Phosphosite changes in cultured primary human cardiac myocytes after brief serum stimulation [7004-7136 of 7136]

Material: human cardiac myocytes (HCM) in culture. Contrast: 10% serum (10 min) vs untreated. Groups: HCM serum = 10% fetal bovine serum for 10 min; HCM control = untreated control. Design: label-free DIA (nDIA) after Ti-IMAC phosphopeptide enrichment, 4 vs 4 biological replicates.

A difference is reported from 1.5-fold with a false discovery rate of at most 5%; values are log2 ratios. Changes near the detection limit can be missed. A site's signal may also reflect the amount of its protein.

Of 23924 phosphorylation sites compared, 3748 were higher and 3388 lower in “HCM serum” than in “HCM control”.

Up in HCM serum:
- PSPC1 S409 (Paraspeckle component 1) [Q8WXF1] | +0.6
- ZC3HC1 S344 (Zinc finger C3HC-type protein 1) [Q86WB0] | +0.6
- HDAC5 S498 (Histone deacetylase 5) [Q9UQL6] | +0.6
- IRF2BP2 S240 (Interferon regulatory factor 2-binding protein 2) [Q7Z5L9] | +0.6
- SSH3 S87 (Protein phosphatase Slingshot homolog 3) [Q8TE77] | +0.6
- DOCK6 S880 (Dedicator of cytokinesis protein 6) [Q96HP0] | +0.6
- UBXN1 S200 (UBX domain-containing protein 1) [Q04323] | +0.6
- CDC42BPA S1629 (Serine/threonine-protein kinase MRCK alpha) [Q5VT25] | +0.6
- NELFA S233 (Negative elongation factor A) [Q9H3P2] | +0.6
- PLEKHM1 S529 (Pleckstrin homology domain-containing family M member 1) [Q9Y4G2] | +0.6
- CRYAB S19 (Alpha-crystallin B chain) [P02511] | +0.6
- DENND4A S1035 (C-myc promoter-binding protein) [Q7Z401] | +0.6
- ARHGEF12 S599 (Rho guanine nucleotide exchange factor 12) [Q9NZN5] | +0.6
- TGS1 S96 (Trimethylguanosine synthase) [Q96RS0] | +0.6
- EPS8L2 S570 (Epidermal growth factor receptor kinase substrate 8-like protein 2) [Q9H6S3] | +0.6
- PCBP1 S264 (Poly(rC)-binding protein 1) [Q15365] | +0.6
- PUM1 S124 (Pumilio homolog 1) [Q14671] | +0.6
- MYO9B S717 (Unconventional myosin-IXb) [Q13459] | +0.6
- PPP2R5E T7 (Serine/threonine-protein phosphatase 2A 56 kDa regulatory subunit epsilon isoform) [Q16537] | +0.6
- C1orf21 S95 (Uncharacterized protein C1orf21) [Q9H246] | +0.6
- MRTFA S333 (Myocardin-related transcription factor A) [Q969V6] | +0.6
- TMX1 S270 (Thioredoxin-related transmembrane protein 1) [Q9H3N1] | +0.6
- KCNQ5 S831 (Potassium voltage-gated channel subfamily KQT member 5) [Q9NR82] | +0.6
- TNS1 S1527 (Tensin-1) [Q9HBL0] | +0.6
- EXOC2 S432 (Exocyst complex component 2) [Q96KP1] | +0.6
- PIK3C2A S338 (Phosphatidylinositol 4-phosphate 3-kinase C2 domain-containing subunit alpha) [O00443] | +0.6
- STRN3 S229 (Striatin-3) [Q13033] | +0.6
- RIN1 Y36 (Ras and Rab interactor 1) [Q13671] | +0.6
- TBC1D22B S58 (TBC1 domain family member 22B) [Q9NU19] | +0.6
- CEP131 S47 (Centrosomal protein of 131 kDa) [Q9UPN4] | +0.6
- CRTC2 S613 (CREB-regulated transcription coactivator 2) [Q53ET0] | +0.6
- RETREG2 S138 (Reticulophagy regulator 2) [Q8NC44] | +0.6
- MTCL1 S549 (Microtubule cross-linking factor 1) [Q9Y4B5] | +0.6
- ATXN2 S865 (Ataxin-2) [Q99700] | +0.6
- SRGAP1 S1029 (SLIT-ROBO Rho GTPase-activating protein 1) [Q7Z6B7] | +0.6
- BICC1 S971 (Protein bicaudal C homolog 1) [Q9H694] | +0.6
- PTPN14 S620 (Tyrosine-protein phosphatase non-receptor type 14) [Q15678] | +0.6
- NCOR1 S1592 (Nuclear receptor corepressor 1) [O75376] | +0.6
- PRKCE S368 (Protein kinase C epsilon type) [Q02156] | +0.6
- PLIN3 S167 (Perilipin-3) [O60664] | +0.6
- RAPH1 S610 (Ras-associated and pleckstrin homology domains-containing protein 1) [Q70E73] | +0.6
- CEP170 S1270 (Centrosomal protein of 170 kDa) [Q5SW79] | +0.6
- SEC62 S356 (Translocation protein SEC62) [Q99442] | +0.6
- ABL2 S936 (Tyrosine-protein kinase ABL2) [P42684] | +0.6
- CTNND1 T643 (Catenin delta-1) [O60716] | +0.6
- CDK16 S153 (Cyclin-dependent kinase 16) [Q00536] | +0.6
- TNS1 Y1358 (Tensin-1) [Q9HBL0] | +0.6
- TEPSIN S356 (AP-4 complex accessory subunit Tepsin) [Q96N21] | +0.6
- CRACD S132 (Capping protein-inhibiting regulator of actin dynamics) [Q6ZU35] | +0.6
- ATF7 S171 (Cyclic AMP-dependent transcription factor ATF-7) [P17544] | +0.6
- NEDD4 S670 (E3 ubiquitin-protein ligase NEDD4) [P46934] | +0.6
- ARHGAP6 S820 (Rho GTPase-activating protein 6) [O43182] | +0.6
- ACLY S455 (ATP-citrate synthase) [P53396] | +0.6
- STX12 S2 (Syntaxin-12) [Q86Y82] | +0.6
- PABPN1 S19 (Polyadenylate-binding protein 2) [Q86U42] | +0.6
- RANBP2 S955 (E3 SUMO-protein ligase RanBP2) [P49792] | +0.6
- PRRC2C T822 (Protein PRRC2C) [Q9Y520] | +0.6
- GOLGA5 S116 (Golgin subfamily A member 5) [Q8TBA6] | +0.6
- CTNNB1 S675 (Catenin beta-1) [P35222] | +0.6
- LMNB2 S419 (Lamin-B2) [Q03252] | +0.6
- KANK2 T14 and/or S19 (KN motif and ankyrin repeat domain-containing protein 2) [Q63ZY3] | +0.6
- NBN S432 (Nibrin) [O60934] | +0.6
- ARHGAP10 S643 (Rho GTPase-activating protein 10) [A1A4S6] | +0.6
- SNX13 S771 (Sorting nexin-13) [Q9Y5W8] | +0.6
- AFF4 S836 (AF4/FMR2 family member 4) [Q9UHB7] | +0.6
- GBF1 S1375 (Golgi-specific brefeldin A-resistance guanine nucleotide exchange factor 1) [Q92538] | +0.6
- PAK4 S104 (Serine/threonine-protein kinase PAK 4) [O96013] | +0.6
- PAK4 S99 (Serine/threonine-protein kinase PAK 4) [O96013] | +0.6
- BLTP1 T3996 (Bridge-like lipid transfer protein family member 1) [Q2LD37] | +0.6
- SSR3 S11 (Translocon-associated protein subunit gamma) [Q9UNL2] | +0.6
- MIDEAS S461 (Mitotic deacetylase-associated SANT domain protein) [Q6PJG2] | +0.6
- IVNS1ABP S338 (Influenza virus NS1A-binding protein) [Q9Y6Y0] | +0.6
- SERBP1 S234 (SERPINE1 mRNA-binding protein 1) [Q8NC51] | +0.6
- HDAC7 S486 (Histone deacetylase 7) [Q8WUI4] | +0.6
- ESYT2 S738 (Extended synaptotagmin-2) [A0FGR8] | +0.6
- DLG5 S1115 (Disks large homolog 5) [Q8TDM6] | +0.6
- EVC S135 (EvC complex member EVC) [P57679] | +0.6
- ARHGEF17 S735 (Rho guanine nucleotide exchange factor 17) [Q96PE2] | +0.6
- XPO4 S521 (Exportin-4) [Q9C0E2] | +0.6
- VPS13C S2485 (Intermembrane lipid transfer protein VPS13C) [Q709C8] | +0.6
- AHNAK S5552 (Neuroblast differentiation-associated protein AHNAK) [Q09666] | +0.6
- TNKS1BP1 S983 (182 kDa tankyrase-1-binding protein) [Q9C0C2] | +0.6
- LIMD1 S316 (LIM domain-containing protein 1) [Q9UGP4] | +0.6
- FNBP1 S497 (Formin-binding protein 1) [Q96RU3] | +0.6
- ZSWIM8 S1092 (Zinc finger SWIM domain-containing protein 8) [A7E2V4] | +0.6
- STK10 T952 (Serine/threonine-protein kinase 10) [O94804] | +0.6
- SYNPO2 S637 (Synaptopodin-2) [Q9UMS6] | +0.6
- SMG9 T118 (Nonsense-mediated mRNA decay factor SMG9) [Q9H0W8] | +0.6
- RIN1 S611 (Ras and Rab interactor 1) [Q13671] | +0.6
- IRS2 S365 (Insulin receptor substrate 2) [Q9Y4H2] | +0.6
- PARD3 S1178 (Partitioning defective 3 homolog) [Q8TEW0] | +0.6
- LMO7 S1197 (LIM domain only protein 7) [Q8WWI1] | +0.6
- INCENP S72 (Inner centromere protein) [Q9NQS7] | +0.6
- YBX3 S346 (Y-box-binding protein 3) [P16989] | +0.6
- NFIL3 S353 (Nuclear factor interleukin-3-regulated protein) [Q16649] | +0.6
- MAP2 S833 (Microtubule-associated protein 2) [P11137] | +0.6
- RERE S1266 (Arginine-glutamic acid dipeptide repeats protein) [Q9P2R6] | +0.6
- CCNY S83 (Cyclin-Y) [Q8ND76] | +0.6
- DENND4C S968 (DENN domain-containing protein 4C) [Q5VZ89] | +0.6
- MTSS2 S601 (Protein MTSS 2) [Q765P7] | +0.6
- CAPRIN2 S660 (Caprin-2) [Q6IMN6] | +0.6
- PEX1 S1209 (Peroxisomal ATPase PEX1) [O43933] | +0.6
- NUFIP2 S652 (FMR1-interacting protein NUFIP2) [Q7Z417] | +0.6
- ARAF T181 (Serine/threonine-protein kinase A-Raf) [P10398] | +0.6
- ZZEF1 S1518 (Zinc finger ZZ-type and EF-hand domain-containing protein 1) [O43149] | +0.6
- FKBP15 S1012 (FK506-binding protein 15) [Q5T1M5] | +0.6
- ZC3HC1 S395 (Zinc finger C3HC-type protein 1) [Q86WB0] | +0.6
- FGD1 S365 (FYVE, RhoGEF and PH domain-containing protein 1) [P98174] | +0.6
- ZNF462 S1090 (Zinc finger protein 462) [Q96JM2] | +0.6
- TPR S2155 (Nucleoprotein TPR) [P12270] | +0.6
- AHNAK S5393 (Neuroblast differentiation-associated protein AHNAK) [Q09666] | +0.6
- NFIC S323 (Nuclear factor 1 C-type) [P08651] | +0.6
- PNPO S241 (Pyridoxine-5'-phosphate oxidase) [Q9NVS9] | +0.6
- TRAF7 S61 (E3 ubiquitin-protein ligase TRAF7) [Q6Q0C0] | +0.6
- NAB2 S162 (NGFI-A-binding protein 2) [Q15742] | +0.6
- BORCS5 S75 (BLOC-1-related complex subunit 5) [Q969J3] | +0.6
- PACS1 S781 (Phosphofurin acidic cluster sorting protein 1) [Q6VY07] | +0.6
- BCL7C S126 (B-cell CLL/lymphoma 7 protein family member C) [Q8WUZ0] | +0.6
- RRP1B S732 (Ribosomal RNA processing protein 1 homolog B) [Q14684] | +0.6
- PRRC2A S166 (Protein PRRC2A) [P48634] | +0.6
- FOXO3 S294 (Forkhead box protein O3) [O43524] | +0.6
- PALM2AKAP2 S951 (PALM2-AKAP2 fusion protein) [Q9Y2D5] | +0.6
- MEDAG S274 (Mesenteric estrogen-dependent adipogenesis protein) [Q5VYS4] | +0.6
- OSBPL8 S65 (Oxysterol-binding protein-related protein 8) [Q9BZF1] | +0.6
- PRICKLE2 S731 (Prickle-like protein 2) [Q7Z3G6] | +0.6
- SH3GL1 S288 (Endophilin-A2) [Q99961] | +0.6
- KMT2A T3028 (Histone-lysine N-methyltransferase 2A) [Q03164] | +0.6
- MYBBP1A S1163 (Myb-binding protein 1A) [Q9BQG0] | +0.6
- CRTC3 S410 (CREB-regulated transcription coactivator 3) [Q6UUV7] | +0.6
- PRRC2A S1219 (Protein PRRC2A) [P48634] | +0.6
- PDXDC1 S722 (Pyridoxal-dependent decarboxylase domain-containing protein 1) [Q6P996] | +0.6
- CHD4 T703 (Chromodomain-helicase-DNA-binding protein 4) [Q14839] | +0.6
- SGTA T81 (Small glutamine-rich tetratricopeptide repeat-containing protein alpha) [O43765] | +0.6